Proteome of uninduced EW-1 human Ewing sarcoma cells carrying an inducible EWSR1-FLI1 shRNA (1 to 244 of 4891)

EW-1 is a human Ewing sarcoma cell line driven by the EWSR1-FLI1 fusion transcription factor, which turns GGAA microsatellites into active enhancers. These cells carry a doxycycline-inducible shRNA against the fusion. Without doxycycline the fusion stays expressed, so this is the baseline, fusion-driven state. Cells were washed free of serum before lysis in a detergent buffer.

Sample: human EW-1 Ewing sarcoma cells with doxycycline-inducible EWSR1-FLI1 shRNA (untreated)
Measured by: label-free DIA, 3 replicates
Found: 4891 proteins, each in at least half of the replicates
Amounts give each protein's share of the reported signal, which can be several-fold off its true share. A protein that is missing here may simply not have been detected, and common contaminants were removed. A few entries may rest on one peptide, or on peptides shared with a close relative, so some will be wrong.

| rank | gene | protein name | amount (ppm) |
| --- | --- | --- | --- |
| 1 | GAPDH | Glyceraldehyde-3-phosphate dehydrogenase | 17000 |
| 2 | H4C1 | Histone H4 | 16000 |
| 3 | EEF2 | Elongation factor 2 | 15000 |
| 4 | HSPA8 | Heat shock cognate 71 kDa protein | 14000 |
| 5 | ENO1 | Alpha-enolase | 13000 |
| 6 | PKM | Pyruvate kinase PKM | 11000 |
| 7 | HSPD1 | 60 kDa heat shock protein, mitochondrial | 9000 |
| 8 | FASN | Fatty acid synthase | 8000 |
| 9 | VIM | Vimentin | 7600 |
| 10 | HSP90AB1 | Heat shock protein HSP 90-beta | 7000 |
| 11 | VCP | Transitional endoplasmic reticulum ATPase | 6600 |
| 12 | ACTBL2 | Beta-actin-like protein 2 | 6100 |
| 13 | FLNA | Filamin-A | 6100 |
| 14 | ALDOA | Fructose-bisphosphate aldolase A | 5600 |
| 15 | NPM1 | Nucleophosmin | 5600 |
| 16 | PRKDC | DNA-dependent protein kinase catalytic subunit | 5500 |
| 17 | HNRNPK | Heterogeneous nuclear ribonucleoprotein K | 5100 |
| 18 | CAPN1 | Calpain-1 catalytic subunit | 4800 |
| 19 | HNRNPU | Heterogeneous nuclear ribonucleoprotein U | 4700 |
| 20 | HNRNPA2B1 | Heterogeneous nuclear ribonucleoproteins A2/B1 | 4700 |
| 21 | DYNC1H1 | Cytoplasmic dynein 1 heavy chain 1 | 4600 |
| 22 | HSP90AA1 | Heat shock protein HSP 90-alpha | 4600 |
| 23 | EEF1A2 | Elongation factor 1-alpha 2 | 4500 |
| 24 | NCL | Nucleolin | 4400 |
| 25 | HSPA5 | Endoplasmic reticulum chaperone BiP | 4100 |
| 26 | LDHA | L-lactate dehydrogenase A chain | 4000 |
| 27 | RAN | GTP-binding nuclear protein Ran | 4000 |
| 28 | CCT3 | T-complex protein 1 subunit gamma | 3900 |
| 29 | YWHAE | 14-3-3 protein epsilon | 3900 |
| 30 | HSP90B1 | Endoplasmin | 3800 |
| 31 | CLTC | Clathrin heavy chain 1 | 3800 |
| 32 | DPYSL2 | Dihydropyrimidinase-related protein 2 | 3700 |
| 33 | EEF1G | Elongation factor 1-gamma | 3600 |
| 34 | ATP5F1B | ATP synthase F(1) complex subunit beta, mitochondrial | 3500 |
| 35 | GSTP1 | Glutathione S-transferase P | 3500 |
| 36 | DHX9 | ATP-dependent RNA helicase A | 3500 |
| 37 | ABCF1 | ATP-binding cassette sub-family F member 1 | 3400 |
| 38 | YBX1 | Y-box-binding protein 1 | 3400 |
| 39 | HSPA9 | Stress-70 protein, mitochondrial | 3300 |
| 40 | TRAP1 | Heat shock protein 75 kDa, mitochondrial | 3200 |
| 41 | LDHB | L-lactate dehydrogenase B chain | 3100 |
| 42 | HNRNPM | Heterogeneous nuclear ribonucleoprotein M | 3100 |
| 43 | PFN1 | Profilin-1 | 3100 |
| 44 | DPYSL5 | Dihydropyrimidinase-related protein 5 | 3000 |
| 45 | H1-5 | Histone H1.5 | 2900 |
| 46 | CCT4 | T-complex protein 1 subunit delta | 2900 |
| 47 | PTBP1 | Polypyrimidine tract-binding protein 1 | 2900 |
| 48 | PIK3AP1 | Phosphoinositide 3-kinase adapter protein 1 | 2800 |
| 49 | DDX21 | Nucleolar RNA helicase 2 | 2700 |
| 50 | MYH9 | Myosin-9 | 2700 |
| 51 | CCT8 | T-complex protein 1 subunit theta | 2700 |
| 52 | AHCY | Adenosylhomocysteinase | 2600 |
| 53 | RPS3 | Small ribosomal subunit protein uS3 | 2600 |
| 54 | XRCC6 | X-ray repair cross-complementing protein 6 | 2600 |
| 55 | SRP68 | Signal recognition particle subunit SRP68 | 2600 |
| 56 | NONO | Non-POU domain-containing octamer-binding protein | 2600 |
| 57 | RPL4 | Large ribosomal subunit protein uL4 | 2600 |
| 58 | SEPTIN10 | Septin-10 | 2600 |
| 59 | XRCC5 | X-ray repair cross-complementing protein 5 | 2500 |
| 60 | TUBB | Tubulin beta chain | 2500 |
| 61 | RPSA | Small ribosomal subunit protein uS2 | 2500 |
| 62 | TCP1 | T-complex protein 1 subunit alpha | 2500 |
| 63 | TKT | Transketolase | 2500 |
| 64 | RPS8 | Small ribosomal subunit protein eS8 | 2500 |
| 65 | ATP5F1A | ATP synthase F(1) complex subunit alpha, mitochondrial | 2400 |
| 66 | RPL3 | Large ribosomal subunit protein uL3 | 2400 |
| 67 | RACK1 | Small ribosomal subunit protein RACK1 | 2400 |
| 68 | QARS1 | Glutamine--tRNA ligase | 2300 |
| 69 | PPIA | Peptidyl-prolyl cis-trans isomerase A | 2300 |
| 70 | UBA1 | Ubiquitin-like modifier-activating enzyme 1 | 2300 |
| 71 | HUWE1 | E3 ubiquitin-protein ligase HUWE1 | 2300 |
| 72 | CCT7 | T-complex protein 1 subunit eta | 2300 |
| 73 | PGK1 | Phosphoglycerate kinase 1 | 2300 |
| 74 | AGL | Glycogen debranching enzyme | 2200 |
| 75 | CCT2 | T-complex protein 1 subunit beta | 2200 |
| 76 | CALR | Calreticulin | 2200 |
| 77 | HNRNPL | Heterogeneous nuclear ribonucleoprotein L | 2200 |
| 78 | CANX | Calnexin | 2200 |
| 79 | RPL7A | Large ribosomal subunit protein eL8 | 2100 |
| 80 | EIF4A1 | Eukaryotic initiation factor 4A-I | 2100 |
| 81 | RPL9 | Large ribosomal subunit protein uL6 | 2100 |
| 82 | PHGDH | D-3-phosphoglycerate dehydrogenase | 2100 |
| 83 | ILF3 | Interleukin enhancer-binding factor 3 | 2100 |
| 84 | PDIA3 | Protein disulfide-isomerase A3 | 2000 |
| 85 | SFPQ | Splicing factor, proline- and glutamine-rich | 2000 |
| 86 | PRDX1 | Peroxiredoxin-1 | 2000 |
| 87 | SMC3 | Structural maintenance of chromosomes protein 3 | 2000 |
| 88 | CD2BP2 | CD2 antigen cytoplasmic tail-binding protein 2 | 2000 |
| 89 | TLN1 | Talin-1 | 1900 |
| 90 | LRPPRC | Leucine-rich PPR motif-containing protein, mitochondrial | 1900 |
| 91 | RPS3A | Small ribosomal subunit protein eS1 | 1900 |
| 92 | EPB41L2 | Band 4.1-like protein 2 | 1900 |
| 93 | GANAB | Neutral alpha-glucosidase AB | 1800 |
| 94 | IPO5 | Importin-5 | 1800 |
| 95 | MDH2 | Malate dehydrogenase, mitochondrial | 1800 |
| 96 | PRDX6 | Peroxiredoxin-6 | 1800 |
| 97 | TPI1 | Triosephosphate isomerase | 1800 |
| 98 | CCT5 | T-complex protein 1 subunit epsilon | 1800 |
| 99 | HSPH1 | Heat shock protein 105 kDa | 1800 |
| 100 | RPL7 | Large ribosomal subunit protein uL30 | 1700 |
| 101 | HSPA4 | Heat shock 70 kDa protein 4 | 1700 |
| 102 | RPS2 | Small ribosomal subunit protein uS5 | 1700 |
| 103 | PCNA | Proliferating cell nuclear antigen | 1600 |
| 104 | VDAC1 | Non-selective voltage-gated ion channel VDAC1 | 1600 |
| 105 | RPL23 | Large ribosomal subunit protein uL14 | 1600 |
| 106 | HNRNPC | Heterogeneous nuclear ribonucleoproteins C1/C2 | 1600 |
| 107 | SERBP1 | SERPINE1 mRNA-binding protein 1 | 1600 |
| 108 | POTEI | POTE ankyrin domain family member I | 1600 |
| 109 | C1QBP | Complement component 1 Q subcomponent-binding protein, mitochondrial | 1600 |
| 110 | SND1 | Staphylococcal nuclease domain-containing protein 1 | 1600 |
| 111 | RPL6 | Large ribosomal subunit protein eL6 | 1600 |
| 112 | PCBP2 | Poly(rC)-binding protein 2 | 1600 |
| 113 | PA2G4 | Proliferation-associated protein 2G4 | 1500 |
| 114 | TRIM28 | Transcription intermediary factor 1-beta | 1500 |
| 115 | DDX5 | Probable ATP-dependent RNA helicase DDX5 | 1500 |
| 116 | FN1 | Fibronectin | 1500 |
| 117 | PCBP1 | Poly(rC)-binding protein 1 | 1500 |
| 118 | EIF3B | Eukaryotic translation initiation factor 3 subunit B | 1500 |
| 119 | KPNB1 | Importin subunit beta-1 | 1500 |
| 120 | GPI | Glucose-6-phosphate isomerase | 1500 |
| 121 | MTHFD1 | C-1-tetrahydrofolate synthase, cytoplasmic | 1500 |
| 122 | TUFM | Elongation factor Tu, mitochondrial | 1500 |
| 123 | RPL5 | Large ribosomal subunit protein uL18 | 1500 |
| 124 | PARP1 | Poly [ADP-ribose] polymerase 1 | 1500 |
| 125 | RNF213 | E3 ubiquitin-protein ligase RNF213 | 1500 |
| 126 | UBE2L3 | Ubiquitin-conjugating enzyme E2 L3 | 1400 |
| 127 | ATIC | Bifunctional purine biosynthesis protein ATIC | 1400 |
| 128 | EIF4G1 | Eukaryotic translation initiation factor 4 gamma 1 | 1400 |
| 129 | CERT1 | Ceramide transfer protein | 1400 |
| 130 | DNAH8 | Dynein axonemal heavy chain 8 | 1400 |
| 131 | MATR3 | Matrin-3 | 1400 |
| 132 | VDAC2 | Non-selective voltage-gated ion channel VDAC2 | 1400 |
| 133 | TBL3 | Transducin beta-like protein 3 | 1400 |
| 134 | MSN | Moesin | 1400 |
| 135 | CSE1L | Exportin-2 | 1400 |
| 136 | YWHAZ | 14-3-3 protein zeta/delta | 1400 |
| 137 | EPRS1 | Bifunctional glutamate/proline--tRNA ligase | 1400 |
| 138 | SNRNP200 | U5 small nuclear ribonucleoprotein 200 kDa helicase | 1400 |
| 139 | CAD | Multifunctional protein CAD | 1400 |
| 140 | PGD | 6-phosphogluconate dehydrogenase, decarboxylating | 1400 |
| 141 | EIF3A | Eukaryotic translation initiation factor 3 subunit A | 1300 |
| 142 | PRPF8 | Pre-mRNA-processing-splicing factor 8 | 1300 |
| 143 | RPS4X | Small ribosomal subunit protein eS4, X isoform | 1300 |
| 144 | RPL12 | Large ribosomal subunit protein uL11 | 1300 |
| 145 | RPS14 | Small ribosomal subunit protein uS11 | 1300 |
| 146 | PHB2 | Prohibitin-2 | 1300 |
| 147 | RPL8 | Large ribosomal subunit protein uL2 | 1300 |
| 148 | STIP1 | Stress-induced-phosphoprotein 1 | 1200 |
| 149 | RPL18 | Large ribosomal subunit protein eL18 | 1200 |
| 150 | MYBBP1A | Myb-binding protein 1A | 1200 |
| 151 | RRBP1 | Ribosome-binding protein 1 | 1200 |
| 152 | ANXA5 | Annexin A5 | 1200 |
| 153 | AARS1 | Alanine--tRNA ligase, cytoplasmic | 1200 |
| 154 | CFL1 | Cofilin-1 | 1200 |
| 155 | CCT6A | T-complex protein 1 subunit zeta | 1200 |
| 156 | ILF2 | Interleukin enhancer-binding factor 2 | 1200 |
| 157 | ACTN4 | Alpha-actinin-4 | 1200 |
| 158 | ALDH7A1 | Alpha-aminoadipic semialdehyde dehydrogenase | 1200 |
| 159 | RPS15 | Small ribosomal subunit protein uS19 | 1200 |
| 160 | RPS17 | Small ribosomal subunit protein eS17 | 1200 |
| 161 | ANXA1 | Annexin A1 | 1200 |
| 162 | PPIB | Peptidyl-prolyl cis-trans isomerase B | 1200 |
| 163 | RPS18 | Small ribosomal subunit protein uS13 | 1200 |
| 164 | PHB1 | Prohibitin 1 | 1200 |
| 165 | MED14 | Mediator of RNA polymerase II transcription subunit 14 | 1200 |
| 166 | NASP | Nuclear autoantigenic sperm protein | 1200 |
| 167 | EXOSC3 | Exosome complex component RRP40 | 1200 |
| 168 | P4HB | Protein disulfide-isomerase | 1200 |
| 169 | HSPA4L | Heat shock 70 kDa protein 4L | 1200 |
| 170 | HNRNPD | Heterogeneous nuclear ribonucleoprotein D0 | 1100 |
| 171 | RPL13 | Large ribosomal subunit protein eL13 | 1100 |
| 172 | RPS5 | Small ribosomal subunit protein uS7 | 1100 |
| 173 | RPS13 | Small ribosomal subunit protein uS15 | 1100 |
| 174 | MAPRE1 | Microtubule-associated protein RP/EB family member 1 | 1100 |
| 175 | RPS7 | Small ribosomal subunit protein eS7 | 1100 |
| 176 | SF3B3 | Splicing factor 3B subunit 3 | 1100 |
| 177 | EEF1A1 | Elongation factor 1-alpha 1 | 1100 |
| 178 | RPS6 | Small ribosomal subunit protein eS6 | 1100 |
| 179 | AP2A1 | AP-2 complex subunit alpha-1 | 1100 |
| 180 | PDIA4 | Protein disulfide-isomerase A4 | 1100 |
| 181 | LMNB1 | Lamin-B1 | 1100 |
| 182 | GDI2 | Rab GDP dissociation inhibitor beta | 1100 |
| 183 | FH | Fumarate hydratase, mitochondrial | 1100 |
| 184 | IARS1 | Isoleucine--tRNA ligase, cytoplasmic | 1100 |
| 185 | SSB | Lupus La protein | 1100 |
| 186 | SPTBN1 | Spectrin beta chain, non-erythrocytic 1 | 1100 |
| 187 | GLG1 | Golgi apparatus protein 1 | 1100 |
| 188 | KHSRP | Far upstream element-binding protein 2 | 1100 |
| 189 | RPS19 | Small ribosomal subunit protein eS19 | 1000 |
| 190 | FKBP4 | Peptidyl-prolyl cis-trans isomerase FKBP4 | 1000 |
| 191 | PGAM1 | Phosphoglycerate mutase 1 | 1000 |
| 192 | APEX1 | DNA repair nuclease/redox regulator APEX1 | 1000 |
| 193 | PPA1 | Inorganic pyrophosphatase | 1000 |
| 194 | PRDX3 | Thioredoxin-dependent peroxide reductase, mitochondrial | 1000 |
| 195 | CS | Citrate synthase, mitochondrial | 1000 |
| 196 | GMPS | GMP synthase [glutamine-hydrolyzing] | 1000 |
| 197 | PAICS | Bifunctional phosphoribosylaminoimidazole carboxylase/phosphoribosylaminoimidazole succinocarboxamide synthetase | 1000 |
| 198 | PRKCSH | Glucosidase 2 subunit beta | 990 |
| 199 | LTA4H | Leukotriene A-4 hydrolase | 980 |
| 200 | RSBN1L | Lysine-specific demethylase RSBN1L | 980 |
| 201 | RPL11 | Large ribosomal subunit protein uL5 | 980 |
| 202 | LARS1 | Leucine--tRNA ligase, cytoplasmic | 980 |
| 203 | ACLY | ATP-citrate synthase | 980 |
| 204 | RPL22 | Large ribosomal subunit protein eL22 | 970 |
| 205 | SUPT16H | FACT complex subunit SPT16 | 960 |
| 206 | MAT2A | S-adenosylmethionine synthase isoform type-2 | 950 |
| 207 | RPL30 | Large ribosomal subunit protein eL30 | 940 |
| 208 | SYNCRIP | Heterogeneous nuclear ribonucleoprotein Q | 930 |
| 209 | ANXA6 | Annexin A6 | 930 |
| 210 | SF3B1 | Splicing factor 3B subunit 1 | 930 |
| 211 | TARS1 | Threonine--tRNA ligase 1, cytoplasmic | 920 |
| 212 | RPS9 | Small ribosomal subunit protein uS4 | 910 |
| 213 | PDIA6 | Protein disulfide-isomerase A6 | 910 |
| 214 | SRSF1 | Serine/arginine-rich splicing factor 1 | 910 |
| 215 | GOT2 | Aspartate aminotransferase, mitochondrial | 900 |
| 216 | VCL | Vinculin | 900 |
| 217 | ANXA2 | Annexin A2 | 890 |
| 218 | RPL23A | Large ribosomal subunit protein uL23 | 880 |
| 219 | RAD18 | E3 ubiquitin-protein ligase RAD18 | 880 |
| 220 | MCM3 | DNA replication licensing factor MCM3 | 880 |
| 221 | HYOU1 | Hypoxia up-regulated protein 1 | 880 |
| 222 | CAPRIN1 | Caprin-1 | 880 |
| 223 | RPS15A | Small ribosomal subunit protein uS8 | 870 |
| 224 | CTSD | Cathepsin D | 870 |
| 225 | LMNA | Prelamin-A/C | 870 |
| 226 | MDH1 | Malate dehydrogenase, cytoplasmic | 870 |
| 227 | HSP90AB4P | Putative heat shock protein HSP 90-beta 4 | 860 |
| 228 | RPL27 | Large ribosomal subunit protein eL27 | 860 |
| 229 | XPO1 | Exportin-1 | 860 |
| 230 | HADHA | Trifunctional enzyme subunit alpha, mitochondrial | 850 |
| 231 | GTF2I | General transcription factor II-I | 850 |
| 232 | RPL14 | Large ribosomal subunit protein eL14 | 850 |
| 233 | G3BP1 | Ras GTPase-activating protein-binding protein 1 | 850 |
| 234 | MARS1 | Methionine--tRNA ligase, cytoplasmic | 850 |
| 235 | CRIP2 | Cysteine-rich protein 2 | 850 |
| 236 | IGF2BP1 | Insulin-like growth factor 2 mRNA-binding protein 1 | 850 |
| 237 | RPL15 | Large ribosomal subunit protein eL15 | 840 |
| 238 | SHMT2 | Serine hydroxymethyltransferase, mitochondrial | 830 |
| 239 | ITGA6 | Integrin alpha-6 | 830 |
| 240 | RPS23 | Small ribosomal subunit protein uS12 | 830 |
| 241 | FSCN1 | Fascin | 830 |
| 242 | HNRNPA1 | Heterogeneous nuclear ribonucleoprotein A1 | 830 |
| 243 | DHX15 | ATP-dependent RNA helicase DHX15 | 820 |
| 244 | GARS1 | Glycine--tRNA ligase | 810 |

Glycolytic enzymes, chaperones and translation factors lead the list, as expected for a fast-growing cell line. Neuronal-type proteins such as DPYSL2, DPYSL5 and the neural elongation factor isoform EEF1A2 rank high, which fits the neuroectodermal character of Ewing sarcoma.